Protein content of Escherichia coli cells carrying an empty expression vector [1-321 of 2570]

These are whole-cell protein extracts of Escherichia coli carrying an empty plasmid vector. The strain is the control for a strain that overexpresses YjgM, a protein the study proposes to be a lysine crotonyltransferase. Crotonylation adds a crotonyl group to lysine side chains, and in E. coli it has been linked to resistance to the antibiotic polymyxin.

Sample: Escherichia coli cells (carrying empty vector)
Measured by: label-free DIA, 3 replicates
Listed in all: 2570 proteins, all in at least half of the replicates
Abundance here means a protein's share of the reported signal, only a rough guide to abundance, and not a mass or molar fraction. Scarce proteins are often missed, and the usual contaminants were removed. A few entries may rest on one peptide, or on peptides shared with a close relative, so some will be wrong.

gene_name	accession	description	abundance (%)	seen_in
tufA/tufB	P0CE47	Elongation factor Tu 1	2.7	3/3
ompA	P0A910	Outer membrane protein A	2.4	3/3
rplL	P0A7K2	Large ribosomal subunit protein bL12	1.7	3/3
rpsJ	P0A7R5	Small ribosomal subunit protein uS10	1.6	3/3
rplJ	P0A7J3	Large ribosomal subunit protein uL10	1.4	3/3
cspE	P0A972	Cold shock-like protein CspE	1.3	3/3
rpsA	P0AG67	Small ribosomal subunit protein bS1	1.3	3/3
rpsI	P0A7X3	Small ribosomal subunit protein uS9	1.2	3/3
cspA	P0A9X9	Cold shock protein CspA	1.2	3/3
rpsM	P0A7S9	Small ribosomal subunit protein uS13	1.2	3/3
fusA	P0A6M8	Elongation factor G	1.1	3/3
rpsC	P0A7V3	Small ribosomal subunit protein uS3	1.1	3/3
rplI	P0A7R1	Large ribosomal subunit protein bL9	1.1	3/3
rplQ	P0AG44	Large ribosomal subunit protein bL17	1.1	3/3
rplF	P0AG55	Large ribosomal subunit protein uL6	1.1	3/3
rpsE	P0A7W1	Small ribosomal subunit protein uS5	1.1	3/3
rplD	P60723	Large ribosomal subunit protein uL4	1.1	3/3
rplO	P02413	Large ribosomal subunit protein uL15	1	3/3
rpsD	P0A7V8	Small ribosomal subunit protein uS4	1	3/3
rplB	P60422	Large ribosomal subunit protein uL2	1	3/3
rplC	P60438	Large ribosomal subunit protein uL3	0.95	3/3
rplN	P0ADY3	Large ribosomal subunit protein uL14	0.94	3/3
rplX	P60624	Large ribosomal subunit protein uL24	0.93	3/3
rpsB	P0A7V0	Small ribosomal subunit protein uS2	0.89	3/3
rpmG	P0A7N9	Large ribosomal subunit protein bL33	0.87	3/3
rpsH	P0A7W7	Small ribosomal subunit protein uS8	0.86	3/3
rplK	P0A7J7	Large ribosomal subunit protein uL11	0.84	3/3
rpsU	P68679	Small ribosomal subunit protein bS21	0.84	3/3
cspC	P0A9Y6	Cold shock-like protein CspC	0.79	3/3
rpsR	P0A7T7	Small ribosomal subunit protein bS18	0.79	3/3
rplT	P0A7L3	Large ribosomal subunit protein bL20	0.75	3/3
rplV	P61175	Large ribosomal subunit protein uL22	0.73	3/3
rpsF	P02358	Small ribosomal subunit protein bS6	0.72	3/3
rpsK	P0A7R9	Small ribosomal subunit protein uS11	0.7	3/3
aceE	P0AFG8	Pyruvate dehydrogenase E1 component	0.69	3/3
rplU	P0AG48	Large ribosomal subunit protein bL21	0.69	3/3
gapA	P0A9B2	Glyceraldehyde-3-phosphate dehydrogenase A	0.68	3/3
rpmB	P0A7M2	Large ribosomal subunit protein bL28	0.66	3/3
rplM	P0AA10	Large ribosomal subunit protein uL13	0.64	3/3
rplR	P0C018	Large ribosomal subunit protein uL18	0.64	3/3
rplA	P0A7L0	Large ribosomal subunit protein uL1	0.63	3/3
rpsT	P0A7U7	Small ribosomal subunit protein bS20	0.61	3/3
rpsG	P02359	Small ribosomal subunit protein uS7	0.61	3/3
rpsO	P0ADZ4	Small ribosomal subunit protein uS15	0.6	3/3
ahpC	P0AE08	Alkyl hydroperoxide reductase C	0.58	3/3
rplS	P0A7K6	Large ribosomal subunit protein bL19	0.58	3/3
rplE	P62399	Large ribosomal subunit protein uL5	0.57	3/3
rpsP	P0A7T3	Small ribosomal subunit protein bS16	0.56	3/3
hupA	P0ACF0	DNA-binding protein HU-alpha	0.56	3/3
rplP	P0ADY7	Large ribosomal subunit protein uL16	0.56	3/3
rplY	P68919	Large ribosomal subunit protein bL25	0.56	3/3
rpsN	P0AG59	Small ribosomal subunit protein uS14	0.55	3/3
pflB	P09373	Formate acetyltransferase 1	0.54	3/3
tsf	P0A6P1	Elongation factor Ts	0.52	3/3
rpsS	P0A7U3	Small ribosomal subunit protein uS19	0.52	3/3
rpoA	P0A7Z4	DNA-directed RNA polymerase subunit alpha	0.51	3/3
tig	P0A850	Trigger factor	0.49	3/3
acpP	P0A6A8	Acyl carrier protein	0.46	3/3
rpsL	P0A7S3	Small ribosomal subunit protein uS12	0.46	3/3
hns	P0ACF8	DNA-binding protein H-NS	0.45	3/3
groEL	P0A6F5	Chaperonin GroEL	0.44	3/3
decR	P0ACJ5	DNA-binding transcriptional activator DecR	0.4	3/3
atpE	P68699	ATP synthase subunit c	0.4	3/3
rpmA	P0A7L8	Large ribosomal subunit protein bL27	0.4	3/3
dnaK	P0A6Y8	Chaperone protein DnaK	0.4	3/3
rpmH	P0A7P5	Large ribosomal subunit protein bL34	0.39	3/3
pgk	P0A799	Phosphoglycerate kinase	0.38	3/3
rpmF	P0A7N4	Large ribosomal subunit protein bL32	0.36	3/3
yraI	P42914	Probable fimbrial chaperone YraI	0.36	3/3
argB	P0A6C8	Acetylglutamate kinase	0.35	3/3
rpmD	P0AG51	Large ribosomal subunit protein uL30	0.32	3/3
aceF	P06959	Dihydrolipoyllysine-residue acetyltransferase component of pyruvate dehydrogenase complex	0.32	3/3
groES	P0A6F9	Co-chaperonin GroES	0.31	3/3
rplW	P0ADZ0	Large ribosomal subunit protein uL23	0.3	3/3
atpA	P0ABB0	ATP synthase subunit alpha	0.29	3/3
rpsQ	P0AG63	Small ribosomal subunit protein uS17	0.28	3/3
fabB	P0A953	3-oxoacyl-[acyl-carrier-protein] synthase 1	0.27	3/3
frr	P0A805	Ribosome-recycling factor	0.27	3/3
rpoB	P0A8V2	DNA-directed RNA polymerase subunit beta	0.25	3/3
hupB	P0ACF4	DNA-binding protein HU-beta	0.24	3/3
rho	P0AG30	Transcription termination factor Rho	0.23	3/3
rpoC	P0A8T7	DNA-directed RNA polymerase subunit beta'	0.22	3/3
rpmE	P0A7M9	Large ribosomal subunit protein bL31	0.22	3/3
gatZ	P0C8J8	D-tagatose-1,6-bisphosphate aldolase subunit GatZ	0.21	3/3
fliC	P04949	Flagellin	0.2	3/3
pheT	P07395	Phenylalanine--tRNA ligase beta subunit	0.2	3/3
atpD	P0ABB4	ATP synthase subunit beta	0.19	3/3
ompX	P0A917	Outer membrane protein X	0.19	3/3
eno	P0A6P9	Enolase	0.19	3/3
grcA	P68066	Autonomous glycyl radical cofactor	0.19	3/3
fabA	P0A6Q3	3-hydroxydecanoyl-[acyl-carrier-protein] dehydratase	0.19	3/3
crr	P69783	PTS system glucose-specific EIIA component	0.18	3/3
lpp	P69776	Major outer membrane lipoprotein Lpp	0.18	3/3
htpG	P0A6Z3	Chaperone protein HtpG	0.18	3/3
yjcS	P32717	Linear primary-alkylsulfatase	0.18	3/3
fbaA	P0AB71	Fructose-bisphosphate aldolase class 2	0.18	3/3
deaD	P0A9P6	ATP-dependent RNA helicase DeaD	0.17	3/3
hfq	P0A6X3	RNA-binding protein Hfq	0.17	3/3
lysS	P0A8N3	Lysine--tRNA ligase	0.17	3/3
secB	P0AG86	Protein-export protein SecB	0.17	3/3
yajC	P0ADZ7	Sec translocon accessory complex subunit YajC	0.17	3/3
lpdA	P0A9P0	Dihydrolipoyl dehydrogenase	0.17	3/3
rbsB	P02925	Ribose import binding protein RbsB	0.17	3/3
ppa	P0A7A9	Inorganic pyrophosphatase	0.16	3/3
fabG	P0AEK2	3-oxoacyl-[acyl-carrier-protein] reductase FabG	0.16	3/3
sodB	P0AGD3	Superoxide dismutase [Fe]	0.16	3/3
rpmC	P0A7M6	Large ribosomal subunit protein uL29	0.16	3/3
fabI	P0AEK4	Enoyl-[acyl-carrier-protein] reductase [NADH] FabI	0.16	3/3
asnS	P0A8M0	Asparagine--tRNA ligase	0.16	3/3
lepA	P60785	Elongation factor 4	0.15	3/3
ompF	P02931	Outer membrane porin F	0.15	3/3
ackA	P0A6A3	Acetate kinase	0.14	3/3
infC	P0A707	Translation initiation factor IF-3	0.14	3/3
glmS	P17169	Glutamine--fructose-6-phosphate aminotransferase [isomerizing]	0.14	3/3
tpx	P0A862	Thiol peroxidase	0.14	3/3
ptsI	P08839	Phosphoenolpyruvate-protein phosphotransferase	0.14	3/3
gatB	P37188	PTS system galactitol-specific EIIB component	0.14	3/3
sspA	P0ACA3	Stringent starvation protein A	0.14	3/3
prs	P0A717	Ribose-phosphate pyrophosphokinase	0.13	3/3
serS	P0A8L1	Serine--tRNA ligase	0.13	3/3
pnp	P05055	Polyribonucleotide nucleotidyltransferase	0.13	3/3
moaC	P0A738	Cyclic pyranopterin monophosphate synthase	0.13	3/3
infB	P0A705	Translation initiation factor IF-2	0.13	3/3
P32132	P32132	GTP-binding protein TypA/BipA	0.13	3/3
talB	P0A870	Transaldolase B	0.13	3/3
deoD	P0ABP8	Purine nucleoside phosphorylase DeoD-type	0.12	3/3
udp	P12758	Uridine phosphorylase	0.12	3/3
purA	P0A7D4	Adenylosuccinate synthetase	0.12	3/3
dapD	P0A9D8	2,3,4,5-tetrahydropyridine-2,6-dicarboxylate N-succinyltransferase	0.12	3/3
nusG	P0AFG0	Transcription termination/antitermination protein NusG	0.12	3/3
gpmA	P62707	2,3-bisphosphoglycerate-dependent phosphoglycerate mutase	0.12	3/3
trxA	P0AA25	Thioredoxin 1	0.12	3/3
suhB	P0ADG4	Nus factor SuhB	0.12	3/3
cydA	P0ABJ9	Cytochrome bd-I ubiquinol oxidase subunit 1	0.12	3/3
pykF	P0AD61	Pyruvate kinase I	0.12	3/3
gnd	P00350	6-phosphogluconate dehydrogenase, decarboxylating	0.11	3/3
fabZ	P0A6Q6	3-hydroxyacyl-[acyl-carrier-protein] dehydratase FabZ	0.11	3/3
eda	P0A955	KHG/KDPG aldolase	0.11	3/3
ompC	P06996	Outer membrane porin C	0.11	3/3
pckA	P22259	Phosphoenolpyruvate carboxykinase (ATP)	0.11	3/3
hslU	P0A6H5	ATP-dependent protease ATPase subunit HslU	0.11	3/3
gpmI	P37689	2,3-bisphosphoglycerate-independent phosphoglycerate mutase	0.11	3/3
pal	P0A912	Peptidoglycan-associated lipoprotein	0.11	3/3
fis	P0A6R3	DNA-binding protein Fis	0.11	3/3
grpE	P09372	Protein GrpE	0.11	3/3
gatY	P0C8J6	D-tagatose-1,6-bisphosphate aldolase subunit GatY	0.11	3/3
skp	P0AEU7	Chaperone protein Skp	0.11	3/3
mreB	P0A9X4	Cell shape-determining protein MreB	0.11	3/3
ssb	P0AGE0	Single-stranded DNA-binding protein	0.1	3/3
efp	P0A6N4	Elongation factor P	0.1	3/3
iscS	P0A6B7	Cysteine desulfurase IscS	0.1	3/3
fabF	P0AAI5	3-oxoacyl-[acyl-carrier-protein] synthase 2	0.1	3/3
fkpA	P45523	FKBP-type peptidyl-prolyl cis-trans isomerase FkpA	0.1	3/3
sodA	P00448	Superoxide dismutase [Mn]	0.1	3/3
tpiA	P0A858	Triosephosphate isomerase	0.1	3/3
accC	P24182	Biotin carboxylase	0.1	3/3
ihfA	P0A6X7	Integration host factor subunit alpha	0.1	3/3
infA	P69222	Translation initiation factor IF-1	0.1	3/3
yebC	P0A8A0	Probable transcriptional regulatory protein YebC	0.099	3/3
ychF	P0ABU2	Ribosome-binding ATPase YchF	0.099	3/3
pheS	P08312	Phenylalanine--tRNA ligase alpha subunit	0.098	3/3
atpF	P0ABA0	ATP synthase subunit b	0.098	3/3
accA	P0ABD5	Acetyl-coenzyme A carboxylase carboxyl transferase subunit alpha	0.097	3/3
acnB	P36683	Aconitate hydratase B	0.096	3/3
stpA	P0ACG1	DNA-binding protein StpA	0.096	3/3
raiA	P0AD49	Ribosome-associated inhibitor A	0.093	3/3
ndk	P0A763	Nucleoside diphosphate kinase	0.093	3/3
ftsK	P46889	DNA translocase FtsK	0.092	3/3
upp	P0A8F0	Uracil phosphoribosyltransferase	0.09	3/3
minD	P0AEZ3	Septum site-determining protein MinD	0.09	3/3
aspS	P21889	Aspartate--tRNA ligase	0.09	3/3
gyrA	P0AES4	DNA gyrase subunit A	0.09	3/3
nusA	P0AFF6	Transcription termination/antitermination protein NusA	0.087	3/3
rbfA	P0A7G2	30S ribosome-binding factor	0.086	3/3
yceD	P0AB28	Large ribosomal RNA subunit accumulation protein YceD	0.085	3/3
hldD	P67910	ADP-L-glycero-D-manno-heptose-6-epimerase	0.085	3/3
recA	P0A7G6	Protein RecA	0.085	3/3
ridA	P0AF93	2-iminobutanoate/2-iminopropanoate deaminase	0.084	3/3
pta	P0A9M8	Phosphate acetyltransferase	0.083	3/3
malE	P0AEX9	Maltose/maltodextrin-binding periplasmic protein	0.083	3/3
bamD	P0AC02	Outer membrane protein assembly factor BamD	0.083	3/3
pyrG	P0A7E5	CTP synthase	0.083	3/3
tktA	P27302	Transketolase 1	0.082	3/3
atpH	P0ABA4	ATP synthase subunit delta	0.082	3/3
adhE	P0A9Q7	Bifunctional aldehyde-alcohol dehydrogenase AdhE	0.082	3/3
proS	P16659	Proline--tRNA ligase	0.081	3/3
alaS	P00957	Alanine--tRNA ligase	0.08	3/3
fklB	P0A9L3	FKBP-type 22 kDa peptidyl-prolyl cis-trans isomerase	0.08	3/3
aspA	P0AC38	Aspartate ammonia-lyase	0.08	3/3
atpG	P0ABA6	ATP synthase gamma chain	0.08	3/3
adk	P69441	Adenylate kinase	0.079	3/3
fabH	P0A6R0	Beta-ketoacyl-[acyl-carrier-protein] synthase III	0.079	3/3
fliF	P25798	Flagellar M-ring protein	0.078	3/3
thrS	P0A8M3	Threonine--tRNA ligase	0.077	3/3
prpD	P77243	2-methylcitrate dehydratase	0.076	3/3
guaB	P0ADG7	Inosine-5'-monophosphate dehydrogenase	0.076	3/3
clpX	P0A6H1	ATP-dependent Clp protease ATP-binding subunit ClpX	0.076	3/3
rpoZ	P0A800	DNA-directed RNA polymerase subunit omega	0.075	3/3
pfkA	P0A796	ATP-dependent 6-phosphofructokinase isozyme 1	0.075	3/3
hflK	P0ABC7	Modulator of FtsH protease HflK	0.075	3/3
metK	P0A817	S-adenosylmethionine synthase	0.074	3/3
ybeL	P0AAT9	Uncharacterized protein YbeL	0.074	3/3
gatD	P0A9S3	Galactitol 1-phosphate 5-dehydrogenase	0.074	3/3
icd	P08200	Isocitrate dehydrogenase [NADP]	0.074	3/3
aroK	P0A6D7	Shikimate kinase 1	0.074	3/3
accB	P0ABD8	Biotin carboxyl carrier protein of acetyl-CoA carboxylase	0.074	3/3
gltX	P04805	Glutamate--tRNA ligase	0.073	3/3
metC	P06721	Cystathionine beta-lyase MetC	0.073	3/3
secD	P0AG90	Protein translocase subunit SecD	0.072	3/3
selD	P16456	Selenide, water dikinase	0.072	3/3
glpK	P0A6F3	Glycerol kinase	0.072	3/3
dksA	P0ABS1	RNA polymerase-binding transcription factor DksA	0.072	3/3
crp	P0ACJ8	DNA-binding transcriptional dual regulator CRP	0.072	3/3
bamA	P0A940	Outer membrane protein assembly factor BamA	0.071	3/3
guaA	P04079	GMP synthase [glutamine-hydrolyzing]	0.071	3/3
pepD	P15288	Cytosol non-specific dipeptidase	0.07	3/3
glyA	P0A825	Serine hydroxymethyltransferase	0.07	3/3
grxC	P0AC62	Glutaredoxin 3	0.069	3/3
btsT	P39396	Pyruvate/proton symporter BtsT	0.069	3/3
ndh	P00393	Type II NADH:quinone oxidoreductase	0.069	3/3
ftsH	P0AAI3	ATP-dependent zinc metalloprotease FtsH	0.069	3/3
edd	P0ADF6	Phosphogluconate dehydratase	0.068	3/3
yidJ	P31447	Uncharacterized sulfatase YidJ	0.067	2/3
ileS	P00956	Isoleucine--tRNA ligase	0.067	3/3
lysU	P0A8N5	Lysine--tRNA ligase, heat inducible	0.066	3/3
glpT	P08194	Glycerol-3-phosphate transporter	0.066	3/3
clpB	P63284	Chaperone protein ClpB	0.066	3/3
deoC	P0A6L0	Deoxyribose-phosphate aldolase	0.066	3/3
metG	P00959	Methionine--tRNA ligase	0.066	3/3
prfB	P07012	Peptide chain release factor RF2	0.066	3/3
pepQ	P21165	Xaa-Pro dipeptidase	0.065	3/3
tyrS	P0AGJ9	Tyrosine--tRNA ligase	0.065	3/3
greA	P0A6W5	Transcription elongation factor GreA	0.065	3/3
cdd	P0ABF6	Cytidine deaminase	0.064	3/3
pykA	P21599	Pyruvate kinase II	0.063	3/3
ftsZ	P0A9A6	Cell division protein FtsZ	0.063	3/3
nuoI	P0AFD6	NADH-quinone oxidoreductase subunit I	0.062	3/3
galU	P0AEP3	UTP--glucose-1-phosphate uridylyltransferase	0.062	3/3
ribE	P61714	6,7-dimethyl-8-ribityllumazine synthase	0.062	3/3
katG	P13029	Catalase-peroxidase	0.062	3/3
ppiB	P23869	Peptidyl-prolyl cis-trans isomerase B	0.061	3/3
rne	P21513	Ribonuclease E	0.061	3/3
nusB	P0A780	Transcription antitermination protein NusB	0.06	3/3
sucB	P0AFG6	Dihydrolipoyllysine-residue succinyltransferase component of 2-oxoglutarate dehydrogenase complex	0.06	3/3
ptsG	P69786	PTS system glucose-specific EIICB component	0.06	3/3
cra	P0ACP1	Catabolite repressor/activator	0.06	3/3
acrA	P0AE06	Multidrug efflux pump subunit AcrA	0.06	3/3
malM	P03841	Maltose operon periplasmic protein	0.059	3/3
gatA	P69828	PTS system galactitol-specific EIIA component	0.059	3/3
grxD	P0AC69	Glutaredoxin 4	0.059	3/3
gatC	P69831	PTS system galactitol-specific EIIC component	0.058	3/3
ahpF	P35340	Alkyl hydroperoxide reductase subunit F	0.058	3/3
topA	P06612	DNA topoisomerase 1	0.058	3/3
glyS	P00961	Glycine--tRNA ligase beta subunit	0.057	3/3
deoB	P0A6K6	Phosphopentomutase	0.057	3/3
yhbY	P0AGK4	RNA-binding protein YhbY	0.056	3/3
dnaJ	P08622	Chaperone protein DnaJ	0.056	3/3
leuS	P07813	Leucine--tRNA ligase	0.056	3/3
dps	P0ABT2	DNA protection during starvation protein	0.056	3/3
fabD	P0AAI9	Malonyl CoA-acyl carrier protein transacylase	0.055	3/3
nuoF	P31979	NADH-quinone oxidoreductase subunit F	0.054	3/3
ybdG	P0AAT4	Mechanosensing system component YbdG	0.054	3/3
ygfZ	P0ADE8	tRNA-modifying protein YgfZ	0.054	3/3
mdh	P61889	Malate dehydrogenase	0.053	3/3
nuoC	P33599	NADH-quinone oxidoreductase subunit C/D	0.053	3/3
glyQ	P00960	Glycine--tRNA ligase alpha subunit	0.053	3/3
slyB	P0A905	Outer membrane lipoprotein SlyB	0.053	3/3
yqhD	Q46856	NADPH-dependent aldehyde reductase YqhD	0.053	3/3
hldE	P76658	Bifunctional protein HldE	0.053	3/3
yajQ	P0A8E7	Nucleotide-binding protein YajQ	0.053	3/3
tnaA	P0A853	Tryptophanase	0.052	3/3
ibpA	P0C054	Small heat shock protein IbpA	0.052	3/3
rapA	P60240	RNA polymerase-associated protein RapA	0.052	3/3
rpoD	P00579	RNA polymerase sigma factor RpoD	0.052	3/3
ppiD	P0ADY1	Periplasmic chaperone PpiD	0.052	3/3
tolC	P02930	Outer membrane protein TolC	0.052	3/3
fruK	P0AEW9	1-phosphofructokinase	0.051	3/3
arcA	P0A9Q1	Aerobic respiration control protein ArcA	0.051	3/3
hisS	P60906	Histidine--tRNA ligase	0.051	3/3
hflC	P0ABC3	Modulator of FtsH protease HflC	0.051	3/3
valS	P07118	Valine--tRNA ligase	0.051	3/3
accD	P0A9Q5	Acetyl-coenzyme A carboxylase carboxyl transferase subunit beta	0.05	3/3
aspC	P00509	Aspartate aminotransferase	0.05	3/3
frdB	P0AC47	Fumarate reductase iron-sulfur subunit	0.05	3/3
miaB	P0AEI1	tRNA-2-methylthio-N(6)-dimethylallyladenosine synthase	0.05	3/3
treB	P36672	PTS system trehalose-specific EIIBC component	0.05	3/3
rpiA	P0A7Z0	Ribose-5-phosphate isomerase A	0.049	3/3
nrdB	P69924	Ribonucleoside-diphosphate reductase 1 subunit beta	0.049	3/3
phoP	P23836	Transcriptional regulatory protein PhoP	0.049	3/3
menB	P0ABU0	1,4-dihydroxy-2-naphthoyl-CoA synthase	0.049	3/3
yajG	P0ADA5	Uncharacterized lipoprotein YajG	0.049	3/3
oppA	P23843	Periplasmic oligopeptide-binding protein OppA	0.048	3/3
hslO	P0A6Y5	33 kDa chaperonin	0.048	3/3
map	P0AE18	Methionine aminopeptidase	0.048	3/3
maoP	P0ADN2	Macrodomain Ori protein	0.048	3/3
nfuA	P63020	Fe/S biogenesis protein NfuA	0.048	3/3
rraA	P0A8R0	Regulator of ribonuclease activity A	0.048	3/3
proQ	P45577	RNA chaperone ProQ	0.048	3/3
mdoG	P33136	Glucans biosynthesis protein G	0.048	3/3
tsx	P0A927	Nucleoside-specific channel-forming protein Tsx	0.047	3/3
ettA	P0A9W3	Energy-dependent translational throttle protein EttA	0.047	3/3
gshA	P0A6W9	Glutamate--cysteine ligase	0.047	3/3
malP	P00490	Maltodextrin phosphorylase	0.047	3/3
glmM	P31120	Phosphoglucosamine mutase	0.047	3/3
dapA	P0A6L2	4-hydroxy-tetrahydrodipicolinate synthase	0.047	3/3
ubiK	Q46868	Ubiquinone biosynthesis accessory factor UbiK	0.046	3/3
nrdA	P00452	Ribonucleoside-diphosphate reductase 1 subunit alpha	0.046	3/3
lrp	P0ACJ0	Leucine-responsive regulatory protein	0.046	3/3
ptsH	P0AA04	Phosphocarrier protein HPr	0.046	3/3
glnA	P0A9C5	Glutamine synthetase	0.046	3/3
pepN	P04825	Aminopeptidase N	0.046	3/3
cyoB	P0ABI8	Cytochrome bo(3) ubiquinol oxidase subunit 1	0.046	3/3
ycfP	P0A8E1	UPF0227 protein YcfP	0.046	3/3
ycaO	P75838	Ribosomal protein S12 methylthiotransferase accessory factor YcaO	0.045	3/3
speA	P21170	Biosynthetic arginine decarboxylase	0.045	3/3
gyrB	P0AES6	DNA gyrase subunit B	0.045	3/3
sucD	P0AGE9	Succinate--CoA ligase [ADP-forming] subunit alpha	0.045	3/3
pepB	P37095	Peptidase B	0.044	3/3
yidC	P25714	Membrane protein insertase YidC	0.044	3/3
carA	P0A6F1	Carbamoyl phosphate synthase small chain	0.044	3/3
secY	P0AGA2	Protein translocase subunit SecY	0.044	3/3

Elongation factor Tu and the outer membrane protein OmpA rank highest, followed by a long run of small and large ribosomal subunit proteins, as expected for growing bacteria devoting much of their protein to translation. The cold shock proteins CspE, CspA and CspC are also among the most abundant; these small RNA-binding proteins are plentiful in E. coli even without a cold shift.